Mus musculus Eogt (EGF domain-specific O-linked N-acetylglucosamine transferase)

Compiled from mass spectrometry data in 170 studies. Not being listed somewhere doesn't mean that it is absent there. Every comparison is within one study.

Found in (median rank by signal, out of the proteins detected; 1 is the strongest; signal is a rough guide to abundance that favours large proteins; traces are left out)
• bEnd.3 cells	rank 690 of 5300 (2 studies, 600 to 780)
• MIN6 cells	rank 940 of 8300 (1 study)
• lung tumor	rank 790 of 5500 (1 study)
• B16 cells	rank 830 of 5600 (1 study)
• glomerular endothelial cells	rank 920 of 4000 (1 study)
• mini-oocytes	rank 1200 of 6000 (1 study)
• cerebral microvessels	rank 750 of 2300 (1 study)
• brain endothelial cells	rank 890 of 3100 (7 studies, 180 to 1400)
• cancer-associated fibroblasts	rank 1300 of 5500 (1 study)
• cardiomyocytes	rank 1300 of 5500 (1 study)
• anterior presomitic mesoderm	rank 1600 of 7500 (1 study)
• forebrain	rank 1700 of 7600 (1 study)
• full-grown oocytes	rank 1300 of 4200 (1 study)
• kidney glomerulus	rank 1900 of 8800 (1 study)
• somites	rank 1800 of 7500 (1 study)
• cortical astrocytes	rank 1700 of 6500 (1 study)
• glomeruli	rank 2300 of 9700 (1 study)
• posterior presomitic mesoderm	rank 2000 of 7400 (1 study)
• podocytes	rank 2100 of 7400 (1 study)
• N9 microglia	rank 1900 of 6300 (1 study)
• splenic red pulp macrophages	rank 2000 of 6400 (1 study)
• cortical thymic epithelial cells	rank 1500 of 2900 (1 study)
• pericytes	rank 2000 of 5000 (1 study)
• lymph node fibroblastic reticular cells	rank 1500 of 2800 (1 study)
• cytotoxic T cells	rank 2400 of 6800 (2 studies, 2100 to 2800)
• cardiac endothelial cells	rank 1400 of 2100 (1 study)
• pancreas	rank 2700 of 7400 (2 studies, 2300 to 3100)
• lung	rank 2600 of 6300 (14 studies, middle half 2200 to 2900)
• alveolar type 2 cells	rank 2000 of 3700 (1 study)
• fibroblasts	rank 2700 of 6400 (2 studies)
• lung fibroblasts	rank 2800 of 7100 (1 study)
• nucleus accumbens	rank 2500 of 5400 (1 study)
• liver sinusoidal endothelial cells	rank 2800 of 6500 (1 study)
• thymus	rank 3200 of 7900 (2 studies, 2800 to 3500)
• NSC-34 cells	rank 2900 of 6300 (1 study)
• embryonic fibroblasts	rank 3000 of 6800 (12 studies, middle half 2400 to 4000)
• thoracic aorta	rank 3300 of 7900 (1 study)
• glomerulus	rank 2700 of 5100 (2 studies, 2000 to 3400)
• spinal cord macrophages	rank 3400 of 8400 (1 study)
• GT1-7 cells	rank 2500 of 4200 (1 study)
• lung neutrophils	rank 2400 of 3800 (1 study)
• mIMCD3 cells	rank 2900 of 5400 (1 study)
• tenocytes	rank 3100 of 6200 (1 study)
• cardiac outflow tract	rank 3200 of 6200 (1 study)
• B16-F10 cells	rank 3500 of 7400 (1 study)
• astrocytes	rank 3400 of 6800 (2 studies, 1900 to 4800)
• immortalized bone marrow-derived macrophages	rank 2900 of 5100 (1 study)
• E0771 cells	rank 3200 of 6000 (1 study)
• microglia	rank 3400 of 6700 (6 studies, 2400 to 4000)
• liver endothelial cells	rank 2700 of 4100 (1 study)
• forebrain excitatory neurons	rank 3000 of 4700 (1 study)
• hepatoma cells	rank 4000 of 8600 (1 study)
• skin fibroblasts	rank 3200 of 5400 (1 study)
• J774A.1 cells	rank 3400 of 5900 (1 study)
• striatum	rank 4100 of 8800 (1 study)
• colon epithelial cells	rank 3800 of 7300 (2 studies, 3300 to 4400)
• dorsal root ganglion	rank 4000 of 7900 (3 studies, 2300 to 4200)
• small cell lung cancer cells	rank 3400 of 5700 (1 study)
• visceral adipose tissue	rank 4300 of 8700 (1 study)
• γδT17 cells	rank 3600 of 6100 (1 study)
• cultured microglia	rank 3800 of 7000 (1 study)
• kidney	rank 3900 of 7100 (6 studies, 3300 to 4800)
• heart left ventricle	rank 3300 of 5000 (1 study)
• intestine	rank 3100 of 4500 (1 study)
• subcutaneous adipose tissue	rank 4300 of 8700 (1 study)
• brain	rank 4000 of 7500 (9 studies, middle half 3700 to 5100)
• bone marrow-derived macrophages	rank 3700 of 6400 (4 studies, 3200 to 4200)
• calvarial osteoblasts	rank 3300 of 4800 (1 study)
• brown adipose tissue	rank 4400 of 7900 (1 study)
• left atrium	rank 3700 of 5500 (1 study)
• colon epithelium (Mus musculus with Citrobacter rodentium)	rank 4000 of 6300 (1 study)
• CD8+ T cells	rank 4400 of 7700 (3 studies, 2100 to 4800)
• Hepa 1-6 cells	rank 4500 of 7800 (1 study)
• pancreatic cancer cells	rank 4300 of 7100 (1 study)
• CD4+ T cells	rank 4300 of 7100 (1 study)
• IMG microglial cells	rank 4400 of 7300 (1 study)
• jejunum	rank 4500 of 7600 (2 studies, 3300 to 5700)
• cerebral cortex	rank 4400 of 7000 (3 studies, 3300 to 4700)
• large intestine	rank 4500 of 7300 (1 study)
• MutuDC cells	rank 4300 of 6400 (1 study)
• diaphragm	rank 4200 of 6100 (1 study)
• retina	rank 4600 of 7500 (2 studies, 4100 to 5100)
• cortex	rank 4400 of 6700 (1 study)
• colon	rank 5300 of 9400 (2 studies, 5000 to 5600)
• peritoneal macrophages	rank 4500 of 6800 (1 study)
• ovary	rank 4600 of 6900 (2 studies, 3800 to 5300)
• stomach	rank 4800 of 7700 (2 studies, 4500 to 5200)
• Th2 cells	rank 4700 of 7200 (2 studies)
• prefrontal cortex	rank 4500 of 6400 (1 study)
• hippocampus	rank 4900 of 7700 (3 studies, 4500 to 4900)
• gonadal adipose tissue	rank 4500 of 6400 (1 study)
• spleen	rank 5100 of 8300 (5 studies, 3600 to 6100)
• C2C12 cells	rank 4800 of 7200 (1 study)
• primary neurons	rank 5400 of 9200 (1 study)
• liver	rank 5300 of 8600 (7 studies, 3000 to 6000)
• muscle stem cells	rank 4800 of 6900 (1 study)
• Neuro-2a cells	rank 5000 of 7200 (2 studies, 4800 to 5100)
• BV-2 cells	rank 5300 of 8100 (1 study)
• mammary xenograft tumor (Homo sapiens with Mus musculus)	rank 5500 of 8300 (1 study)

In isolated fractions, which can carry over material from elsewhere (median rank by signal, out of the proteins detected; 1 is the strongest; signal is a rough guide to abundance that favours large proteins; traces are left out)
• brain microvessels, microvascular fragments	rank 900 of 9100 (1 study)
• small intestinal epithelial cells, membranes	rank 920 of 6400 (1 study)
• primary myoblasts, cytoplasm	rank 910 of 3800 (1 study)

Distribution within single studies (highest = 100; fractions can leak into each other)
• glomerular endothelial cells 100, podocytes 2, mesangial cells 2
• microglia 100, cultured microglia 82, BV-2 cells 34
• lung 100, spleen 61, kidney 52, heart 51, down to subcutaneous white adipose tissue 33
• fractions of 4T1 cells: motile vesicles 100, blebbisomes 15, 2800 g pellet 13, large extracellular vesicles 7, down to small extracellular vesicles 3

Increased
• membrane fraction of bone marrow cells from INR leukemic mice co-cultured with bone marrow endothelial cells | Compound 27 Elovl1 inhibitor (7 days) vs vehicle | 1.8-fold (n=3)
• primary CD4+ T cells from mice transduced with an empty vector | CD3/CD28 activation for 24 h vs non-stimulated, empty vector | 1.6-fold (n=4)
• primary CD4+ T cells from mice transduced with an empty vector | CD3/CD28 activation for 48 h vs non-stimulated, empty vector | 2.2-fold (n=4)
• mouse CD8 T cells activated and expanded in culture for 8 days | Dot1l knockout vs wild type | 1.6-fold (n=4)
• decellularized extracellular matrix of colon from mice | DSS colitis day 80 vs healthy | quantified only in DSS day 80 (n=5)
• mouse embryonic fibroblasts and early iPSC colonies during reprogramming with Yamanaka factors | CYLD-deficient vs wild-type, day 3 of reprogramming | 1.9-fold (n=3)
• mouse EPP2 pancreatic cancer cells with doxycycline-induced Cas9 | Ctu1 knockout vs control, both with 50 nM rapamycin | 1.7-fold (n=5)
• mouse EPP2 pancreatic cancer cells with doxycycline-induced Cas9 | Elp3 knockout vs control, both with 50 nM rapamycin | 1.7-fold (n=5)
• mouse EPP2 pancreatic cancer cells with doxycycline-induced Cas9 | 50 nM rapamycin (40 h) vs DMSO in Ctu1 knockout cells | 1.7-fold (n=5)
• mouse EPP2 pancreatic cancer cells with doxycycline-induced Cas9 | 50 nM rapamycin (40 h) vs DMSO in Elp3 knockout cells | 1.6-fold (n=5)
• heart tissue of mice | heterozygous Chchd10 mutant knock-in vs wild type | 1.7-fold (n=4)
• liver of mice | advanced NASH (fibrotic) vs normal | 4.3-fold (n=8)
• cytoplasmic fraction of livers from 3-month-old C57BL/6 mice | hepatocyte-specific Atg7 knockout vs control | 5.8-fold
• cytoplasmic fraction of livers from 3-month-old C57BL/6 mice | hepatocyte Atg7 knockout with p62 S351A vs control | 4.6-fold
• oocyte-like cells (mini-oocytes) induced in culture from mouse embryonic stem cells vs fully grown oocytes collected from ovaries of mice | 8F mini-oocytes (day 21) vs in vivo fully grown oocytes | 3.4-fold (n=3)
• in vitro polarised CD4+ T cells from spleen and lymph nodes of mice | pathogenic Th2 (TSLP + anti-GITR) vs classical Th2 polarisation, in HDAC1 knockout cells | 1.3-fold (n=4)

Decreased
• primary B cells from mouse lymph nodes | activated vs naive | 4.2-fold (n=3)
• splenic CD23+ B cells from mice, purified and stimulated in vitro | TLR9 ligand added vs none, in wild-type B cells stimulated with anti-IgM and anti-CD40 | 1.4-fold (n=4)
• B cells purified from lymph nodes of adult C57BL/6 mice | anti-CD40 (40 h) vs naive | 1.8-fold (n=3)
• B cells purified from lymph nodes of adult C57BL/6 mice | anti-CD40 + IL-4 (40 h) vs naive | 2.9-fold (n=3)
• B cells purified from lymph nodes of adult C57BL/6 mice | anti-IgM + anti-CD40 (40 h) vs naive | quantified only in naive (n=3)
• B cells purified from lymph nodes of adult C57BL/6 mice | anti-IgM + anti-CD40 + IL-4 (40 h) vs naive | 2.6-fold (n=3)
• B cells purified from lymph nodes of adult C57BL/6 mice | anti-IgM + IL-4 (40 h) vs naive | 2.5-fold (n=3)
• brain of C57BL/6J mice | 4 weeks vs 1 week of age | 1.5-fold (n=9)
• immortalized mouse embryonic fibroblasts | Lonp1 siRNA knockdown (48 h) vs non-targeting siRNA | quantified only in control (n=3)
• kidney of C57BL/6J mice | 4 weeks vs 1 week of age | 1.7-fold (n=10)
• Lin-negative leukemia stem cells sorted from spleens of leukemic mice | Slc6a6 (TauT) knockout vs wild type | 1.5-fold (n=5)
• quiescent primary lung fibroblasts from mice, grown to confluence in culture | 32 °C vs 37 °C, both in 350 mOsm/l medium | 1.4-fold (n=2)
• cultured primary mouse mast cells | IL-4 vs untreated | 2.1-fold (n=4)
• subcutaneous white adipose tissue of male C57BL/6J mice | cold (5 °C) vs thermoneutral (30 °C), 3 weeks | 1.5-fold (n=5)

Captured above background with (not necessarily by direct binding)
• streptavidin pull-downs of V5-FZD4-BioID from mouse bEnd.3 brain endothelial cells vs streptavidin pull-downs of GFP-BioID from mouse bEnd.3 brain endothelial cells | FZD4-BioID pull-down vs GFP-BioID pull-down | 2.5-fold (n=2)
• TurboID streptavidin pull-downs from mouse embryonic fibroblast cells | TurboID pull-down vs general negative control | 2.3-fold (n=5)

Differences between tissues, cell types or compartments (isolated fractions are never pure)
• extracellular vesicles from mouse 4T1 breast cancer cells | MoVes vs small EVs | 38-fold higher (n=3)
• extracellular vesicles from mouse 4T1 breast cancer cells | MoVes vs large EVs | 13-fold higher (n=3)
• Mus musculus | brain capillary fraction vs whole brain lysate | 5.4-fold higher (n=4)
• Mus musculus | isolated brain endothelial cells vs full brain tissue | 97-fold higher (n=4)
• Mus musculus | dorsal spinal cord vs dorsal root ganglia | 2.1-fold lower (n=6)
• Mus musculus nuclear extract | kidney vs liver, ZT10 | 5.1-fold higher (n=3)
• Mus musculus nuclear extract | lung vs liver, ZT7 | 15-fold higher (n=3)
• Mus musculus nuclear extract | lung vs liver, ZT10 | 7.6-fold higher (n=3)
• Mus musculus | mesangial cells vs endothelial cells | 52-fold lower (n=5)
• Mus musculus | podocytes vs endothelial cells | 36-fold lower (n=5)